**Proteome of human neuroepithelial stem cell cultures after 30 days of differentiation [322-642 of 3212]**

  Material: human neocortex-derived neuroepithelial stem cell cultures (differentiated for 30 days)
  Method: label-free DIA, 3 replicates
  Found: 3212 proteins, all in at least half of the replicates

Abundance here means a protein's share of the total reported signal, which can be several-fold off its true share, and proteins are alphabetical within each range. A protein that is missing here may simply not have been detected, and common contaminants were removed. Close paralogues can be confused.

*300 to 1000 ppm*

| gene name | name |
| --- | --- |
| AARS1 | Alanine--tRNA ligase, cytoplasmic |
| ACAD9 | Complex I assembly factor ACAD9, mitochondrial |
| ACOT13 | Acyl-coenzyme A thioesterase 13 |
| ACOT7 | Cytosolic acyl coenzyme A thioester hydrolase |
| ACP1 | Low molecular weight phosphotyrosine protein phosphatase |
| ACP2 | Lysosomal acid phosphatase |
| ACSS1 | Acetyl-coenzyme A synthetase 2-like, mitochondrial |
| ACTN1 | Alpha-actinin-1 |
| ACTN4 | Alpha-actinin-4 |
| ACTR2 | Actin-related protein 2 |
| ACYP2 | Acylphosphatase-2 |
| AGK | Acylglycerol kinase, mitochondrial |
| AK2 | Adenylate kinase 2, mitochondrial |
| AKR1A1 | Aldo-keto reductase family 1 member A1 |
| ALDH5A1 | Succinate-semialdehyde dehydrogenase, mitochondrial |
| ANP32B | Acidic leucine-rich nuclear phosphoprotein 32 family member B |
| ANXA4 | Annexin A4 |
| AP2A2 | AP-2 complex subunit alpha-2 |
| AP2B1 | AP-2 complex subunit beta |
| AP2M1 | AP-2 complex subunit mu |
| APEH | Acylamino-acid-releasing enzyme |
| APEX1 | DNA repair nuclease/redox regulator APEX1 |
| APMAP | Adipocyte plasma membrane-associated protein |
| APOO | MICOS complex subunit MIC26 |
| APRT | Adenine phosphoribosyltransferase |
| ARCN1 | Coatomer subunit delta |
| ARFIP1 | Arfaptin-1 |
| ARL3 | ADP-ribosylation factor-like protein 3 |
| ARL6IP5 | PRA1 family protein 3 |
| ARPC5 | Actin-related protein 2/3 complex subunit 5 |
| ATAT1 | Alpha-tubulin N-acetyltransferase 1 |
| ATP1A1 | Sodium/potassium-transporting ATPase subunit alpha-1 |
| ATP2B4 | Plasma membrane calcium-transporting ATPase 4 |
| ATP5F1D | ATP synthase F(1) complex subunit delta, mitochondrial |
| ATP5PO | ATP synthase peripheral stalk subunit OSCP, mitochondrial |
| ATP6V1A | V-type proton ATPase catalytic subunit A |
| ATP6V1B2 | V-type proton ATPase subunit B, brain isoform |
| ATXN10 | Ataxin-10 |
| BCAP31 | B-cell receptor-associated protein 31 |
| BDH2 | Dehydrogenase/reductase SDR family member 6 |
| BZW1 | eIF5-mimic protein 2 |
| CALU | Calumenin |
| CAP1 | Adenylyl cyclase-associated protein 1 |
| CAPN1 | Calpain-1 catalytic subunit |
| CAPN2 | Calpain-2 catalytic subunit |
| CAPNS1 | Calpain small subunit 1 |
| CAPZB | F-actin-capping protein subunit beta |
| CBR3 | Carbonyl reductase [NADPH] 3 |
| CCAR2 | Cell cycle and apoptosis regulator protein 2 |
| CCT2 | T-complex protein 1 subunit beta |
| CCT6A | T-complex protein 1 subunit zeta |
| CCT6B | T-complex protein 1 subunit zeta-2 |
| CD59 | CD59 glycoprotein |
| CDC42 | Cell division control protein 42 homolog |
| CFL2 | Cofilin-2 |
| CHCHD3 | MICOS complex subunit MIC19 |
| CIRBP | Cold-inducible RNA-binding protein |
| CLTA | Clathrin light chain A |
| CMBL | Carboxymethylenebutenolidase homolog |
| CNN3 | Calponin-3 |
| CNP | 2',3'-cyclic-nucleotide 3'-phosphodiesterase |
| COPA | Coatomer subunit alpha |
| COPB2 | Coatomer subunit beta' |
| COPG2 | Coatomer subunit gamma-2 |
| COTL1 | Coactosin-like protein |
| COX4I1 | Cytochrome c oxidase subunit 4 isoform 1, mitochondrial |
| CPNE1 | Copine-1 |
| CPNE2 | Copine-2 |
| CPNE3 | Copine-3 |
| CPSF1 | Cleavage and polyadenylation specificity factor subunit 1 |
| CPT2 | Carnitine O-palmitoyltransferase 2, mitochondrial |
| CSRP2 | Cysteine and glycine-rich protein 2 |
| CSTB | Cystatin-B |
| CTNNA1 | Catenin alpha-1 |
| CTNND1 | Catenin delta-1 |
| CTSA | Lysosomal protective protein |
| DAD1 | Dolichyl-diphosphooligosaccharide--protein glycosyltransferase subunit DAD1 |
| DARS1 | Aspartate--tRNA ligase, cytoplasmic |
| DBN1 | Drebrin |
| DCTN2 | Dynactin subunit 2 |
| DCXR | L-xylulose reductase |
| DDAH2 | Putative hydrolase DDAH2 |
| DDB1 | DNA damage-binding protein 1 |
| DDX3X | ATP-dependent RNA helicase DDX3X |
| DDX5 | Probable ATP-dependent RNA helicase DDX5 |
| DLD | Dihydrolipoyl dehydrogenase, mitochondrial |
| DLST | Dihydrolipoyllysine-residue succinyltransferase component of 2-oxoglutarate dehydrogenase complex, mitochondrial |
| DPCD | Protein DPCD |
| DYNC1LI2 | Cytoplasmic dynein 1 light intermediate chain 2 |
| ECHS1 | Enoyl-CoA hydratase, mitochondrial |
| EIF2S1 | Eukaryotic translation initiation factor 2 subunit 1 |
| EIF2S3 | Eukaryotic translation initiation factor 2 subunit 3 |
| EIF4A2 | Eukaryotic initiation factor 4A-II |
| EIF4H | Eukaryotic translation initiation factor 4H |
| EMD | Emerin |
| EPRS1 | Bifunctional glutamate/proline--tRNA ligase |
| ERH | Enhancer of rudimentary homolog |
| ERLIN2 | Erlin-2 |
| ERP44 | Endoplasmic reticulum resident protein 44 |
| EWSR1 | RNA-binding protein EWS |
| FASN | Fatty acid synthase |
| FBL | rRNA 2'-O-methyltransferase fibrillarin |
| FH | Fumarate hydratase, mitochondrial |
| FKBP2 | Peptidyl-prolyl cis-trans isomerase FKBP2 |
| FKBP3 | Peptidyl-prolyl cis-trans isomerase FKBP3 |
| FKBP9 | Peptidyl-prolyl cis-trans isomerase FKBP9 |
| FLNB | Filamin-B |
| FLNC | Filamin-C |
| G6PD | Glucose-6-phosphate 1-dehydrogenase |
| GAA | Lysosomal alpha-glucosidase |
| GART | Trifunctional purine biosynthetic protein adenosine-3 |
| GDI2 | Rab GDP dissociation inhibitor beta |
| GET3 | ATPase GET3 |
| GFAP | Glial fibrillary acidic protein |
| GGH | Gamma-glutamyl hydrolase |
| GJA1 | Gap junction alpha-1 protein |
| GLB1 | Beta-galactosidase |
| GLOD4 | Glyoxalase domain-containing protein 4 |
| GNAI1 | Guanine nucleotide-binding protein G(i) subunit alpha-1 |
| GNAI3 | Guanine nucleotide-binding protein G(i) subunit alpha-3 |
| GOT1 | Aspartate aminotransferase, cytoplasmic |
| GPD2 | Glycerol-3-phosphate dehydrogenase, mitochondrial |
| GRHPR | Glyoxylate reductase/hydroxypyruvate reductase |
| GSR | Glutathione reductase, mitochondrial |
| GSS | Glutathione synthetase |
| H1-2 | Histone H1.2 |
| HACD3 | Very-long-chain (3R)-3-hydroxyacyl-CoA dehydratase 3 |
| HDGF | Hepatoma-derived growth factor |
| HEXB | Beta-hexosaminidase subunit beta |
| HIBCH | 3-hydroxyisobutyryl-CoA hydrolase, mitochondrial |
| HK2 | Hexokinase-2 |
| HKDC1 | Hexokinase HKDC1 |
| HMGB1 | High mobility group protein B1 |
| HMGB1P1 | High mobility group protein B1-like 1 |
| HNRNPF | Heterogeneous nuclear ribonucleoprotein F |
| HNRNPH3 | Heterogeneous nuclear ribonucleoprotein H3 |
| HNRNPL | Heterogeneous nuclear ribonucleoprotein L |
| HNRNPR | Heterogeneous nuclear ribonucleoprotein R |
| HNRNPUL2 | Heterogeneous nuclear ribonucleoprotein U-like protein 2 |
| HSDL1 | Inactive hydroxysteroid dehydrogenase-like protein 1 |
| HSPA2 | Heat shock-related 70 kDa protein 2 |
| HSPA4 | Heat shock 70 kDa protein 4 |
| HSPH1 | Heat shock protein 105 kDa |
| HYOU1 | Hypoxia up-regulated protein 1 |
| IMPA1 | Inositol monophosphatase 1 |
| ISYNA1 | Inositol-3-phosphate synthase 1 |
| ITGB1 | Integrin beta-1 |
| KHDRBS1 | KH domain-containing, RNA-binding, signal transduction-associated protein 1 |
| KIF2A | Kinesin-like protein KIF2A |
| KPNB1 | Importin subunit beta-1 |
| LAMP2 | Lysosome-associated membrane glycoprotein 2 |
| LANCL1 | Glutathione S-transferase LANCL1 |
| LAP3 | Cytosol aminopeptidase |
| LARS1 | Leucine--tRNA ligase, cytoplasmic |
| LASP1 | LIM and SH3 domain protein 1 |
| LDHA | L-lactate dehydrogenase A chain |
| LEMD2 | LEM domain-containing protein 2 |
| LMAN2 | Vesicular integral-membrane protein VIP36 |
| LMNB2 | Lamin-B2 |
| LONP1 | Lon protease homolog, mitochondrial |
| LRPPRC | Leucine-rich PPR motif-containing protein, mitochondrial |
| LRRC59 | Leucine-rich repeat-containing protein 59 |
| LTA4H | Leukotriene A-4 hydrolase |
| MANF | Mesencephalic astrocyte-derived neurotrophic factor |
| MAP1A | Microtubule-associated protein 1A |
| MAPRE1 | Microtubule-associated protein RP/EB family member 1 |
| MAT2A | S-adenosylmethionine synthase isoform type-2 |
| ME1 | NADP-dependent malic enzyme |
| ME2 | NAD-dependent malic enzyme, mitochondrial |
| MTCH2 | Mitochondrial carrier homolog 2 |
| MTHFD1 | C-1-tetrahydrofolate synthase, cytoplasmic |
| MYH10 | Myosin-10 |
| MYH9 | Myosin-9 |
| MYL12A | Myosin regulatory light chain 12A |
| NACA | Nascent polypeptide-associated complex subunit alpha, muscle-specific form |
| NADK2 | NAD kinase 2, mitochondrial |
| NAGK | N-acetyl-D-glucosamine kinase |
| NARS1 | Asparagine--tRNA ligase, cytoplasmic |
| NCSTN | Nicastrin |
| NDUFS1 | NADH-ubiquinone oxidoreductase 75 kDa subunit, mitochondrial |
| NDUFV1 | NADH dehydrogenase [ubiquinone] flavoprotein 1, mitochondrial |
| NEFL | Neurofilament light polypeptide |
| NIPSNAP1 | Protein NipSnap homolog 1 |
| NQO1 | NAD(P)H dehydrogenase [quinone] 1 |
| NSF | Vesicle-fusing ATPase |
| NSFL1C | NSFL1 cofactor p47 |
| NUDT5 | ADP-sugar pyrophosphatase |
| OCIAD1 | OCIA domain-containing protein 1 |
| OPA1 | Dynamin-like GTPase OPA1, mitochondrial |
| OTUB1 | Ubiquitin thioesterase OTUB1 |
| PA2G4 | Proliferation-associated protein 2G4 |
| PABPC1 | Polyadenylate-binding protein 1 |
| PABPC3 | Polyadenylate-binding protein 3 |
| PAFAH1B1 | Platelet-activating factor acetylhydrolase IB subunit beta |
| PARP1 | Poly [ADP-ribose] polymerase 1 |
| PCBP2 | Poly(rC)-binding protein 2 |
| PCMT1 | Protein-L-isoaspartate(D-aspartate) O-methyltransferase |
| PCYOX1 | Prenylcysteine oxidase 1 |
| PDHA1 | Pyruvate dehydrogenase E1 component subunit alpha, somatic form, mitochondrial |
| PDHB | Pyruvate dehydrogenase E1 component subunit beta, mitochondrial |
| PDLIM5 | PDZ and LIM domain protein 5 |
| PEPD | Xaa-Pro dipeptidase |
| PIR | Pirin |
| PLIN3 | Perilipin-3 |
| POR | NADPH--cytochrome P450 reductase |
| PPA1 | Inorganic pyrophosphatase |
| PPA2 | Inorganic pyrophosphatase 2, mitochondrial |
| PPOX | Protoporphyrinogen oxidase |
| PPT1 | Palmitoyl-protein thioesterase 1 |
| PRCP | Lysosomal Pro-X carboxypeptidase |
| PRKAR2A | cAMP-dependent protein kinase type II-alpha regulatory subunit |
| PRKCSH | Glucosidase 2 subunit beta |
| PRKDC | DNA-dependent protein kinase catalytic subunit |
| PRKRA | Interferon-inducible double-stranded RNA-dependent protein kinase activator A |
| PRMT8 | Protein arginine N-methyltransferase 8 |
| PRPS1 | Ribose-phosphate pyrophosphokinase 1 |
| PSMA3 | Proteasome subunit alpha type-3 |
| PSMA5 | Proteasome subunit alpha type-5 |
| PSMB4 | Proteasome subunit beta type-4 |
| PSMB5 | Proteasome subunit beta type-5 |
| PSMB7 | Proteasome subunit beta type-7 |
| PSMC1 | 26S proteasome regulatory subunit 4 |
| PSMC2 | 26S proteasome regulatory subunit 7 |
| PSMD11 | 26S proteasome non-ATPase regulatory subunit 11 |
| PSMD13 | 26S proteasome non-ATPase regulatory subunit 13 |
| PSMD14 | 26S proteasome non-ATPase regulatory subunit 14 |
| PSMD2 | 26S proteasome non-ATPase regulatory subunit 2 |
| PSMD3 | 26S proteasome non-ATPase regulatory subunit 3 |
| PSMD4 | 26S proteasome non-ATPase regulatory subunit 4 |
| PSMD8 | 26S proteasome non-ATPase regulatory subunit 8 |
| PSME1 | Proteasome activator complex subunit 1 |
| PSPC1 | Paraspeckle component 1 |
| PSPH | Phosphoserine phosphatase |
| PTGR2 | Prostaglandin reductase 2 |
| QDPR | Dihydropteridine reductase |
| RAB18 | Ras-related protein Rab-18 |
| RAB5C | Ras-related protein Rab-5C |
| RACK1 | Small ribosomal subunit protein RACK1 |
| RAD23B | UV excision repair protein RAD23 homolog B |
| RALY | RNA-binding protein Raly |
| RARS1 | Arginine--tRNA ligase, cytoplasmic |
| RBBP4 | Histone-binding protein RBBP4 |
| RBMX | RNA-binding motif protein, X chromosome |
| REEP5 | Receptor expression-enhancing protein 5 |
| RHOQ | Rho-related GTP-binding protein RhoQ |
| RIDA | 2-iminobutanoate/2-iminopropanoate deaminase |
| RNF31 | E3 ubiquitin-protein ligase RNF31 |
| RO60 | RNA-binding protein RO60 |
| RPL13A | Large ribosomal subunit protein uL13 |
| RPL14 | Large ribosomal subunit protein eL14 |
| RPL15 | Large ribosomal subunit protein eL15 |
| RPL23A | Large ribosomal subunit protein uL23 |
| RPL3 | Large ribosomal subunit protein uL3 |
| RPL35A | Large ribosomal subunit protein eL33 |
| RPL36 | Large ribosomal subunit protein eL36 |
| RPL4 | Large ribosomal subunit protein uL4 |
| RPLP2 | Large ribosomal subunit protein P2 |
| RPS11 | Small ribosomal subunit protein uS17 |
| RPS19 | Small ribosomal subunit protein eS19 |
| RPS21 | Small ribosomal subunit protein eS21 |
| RPS28 | Small ribosomal subunit protein eS28 |
| RPS4Y2 | Small ribosomal subunit protein eS4, Y isoform 2 |
| RPS7 | Small ribosomal subunit protein eS7 |
| RTCB | RNA-splicing ligase RtcB homolog |
| RTN3 | Reticulon-3 |
| RTN4 | Reticulon-4 |
| SARNP | SAP domain-containing ribonucleoprotein |
| SEC22B | Vesicle-trafficking protein SEC22b |
| SEC61A1 | Protein transport protein Sec61 subunit alpha isoform 1 |
| SELENBP1 | Methanethiol oxidase |
| SEPTIN11 | Septin-11 |
| SEPTIN7 | Septin-7 |
| SEPTIN9 | Septin-9 |
| SERPINB6 | Serpin B6 |
| SET | Protein SET |
| SF3B1 | Splicing factor 3B subunit 1 |
| SF3B3 | Splicing factor 3B subunit 3 |
| SH3BGRL | Adapter SH3BGRL |
| SHMT2 | Serine hydroxymethyltransferase, mitochondrial |
| SIAE | Sialate O-acetylesterase |
| SKP1 | S-phase kinase-associated protein 1 |
| SLC25A11 | Mitochondrial 2-oxoglutarate/malate carrier protein |
| SLC25A13 | Electrogenic aspartate/glutamate antiporter SLC25A13, mitochondrial |
| SLC25A6 | ADP/ATP translocase 3 |
| SNRNP70 | U1 small nuclear ribonucleoprotein 70 kDa |
| SNX3 | Sorting nexin-3 |
| SOD2 | Superoxide dismutase [Mn], mitochondrial |
| SPARC | SPARC |
| SPTAN1 | Spectrin alpha chain, non-erythrocytic 1 |
| SPTBN1 | Spectrin beta chain, non-erythrocytic 1 |
| SRSF6 | Serine/arginine-rich splicing factor 6 |
| SRSF8 | Serine/arginine-rich splicing factor 8 |
| SRSF9 | Serine/arginine-rich splicing factor 9 |
| SSBP1 | Single-stranded DNA-binding protein, mitochondrial |
| STMN1 | Stathmin |
| STRBP | Spermatid perinuclear RNA-binding protein |
| SUCLA2 | Succinate--CoA ligase [ADP-forming] subunit beta, mitochondrial |
| SUGT1 | Protein SGT1 homolog |
| SYNCRIP | Heterogeneous nuclear ribonucleoprotein Q |
| TARS1 | Threonine--tRNA ligase 1, cytoplasmic |
| TFRC | Transferrin receptor protein 1 |
| TMED4 | Transmembrane emp24 domain-containing protein 4 |
| TMEM106B | Transmembrane protein 106B |
| TMEM43 | Transmembrane protein 43 |
| TMEM63A | Mechanosensitive cation channel TMEM63A |
| TMX1 | Thioredoxin-related transmembrane protein 1 |
| TOP2B | DNA topoisomerase 2-beta |
| TPM1 | Tropomyosin alpha-1 chain |
| TPM4 | Tropomyosin alpha-4 chain |
| TPPP | Tubulin polymerization-promoting protein |
| TSPAN3 | Tetraspanin-3 |
| TXNRD1 | Thioredoxin reductase 1, cytoplasmic |
| UBA2 | SUMO-activating enzyme subunit 2 |
| UBE2M | NEDD8-conjugating enzyme Ubc12 |
| UQCRC2 | Cytochrome b-c1 complex subunit 2, mitochondrial |
| USO1 | General vesicular transport factor p115 |
| USP5 | Ubiquitin carboxyl-terminal hydrolase 5 |
| VAT1 | Synaptic vesicle membrane protein VAT-1 homolog |
| WDR77 | Methylosome protein WDR77 |
| YBX1 | Y-box-binding protein 1 |
| YWHAH | 14-3-3 protein eta |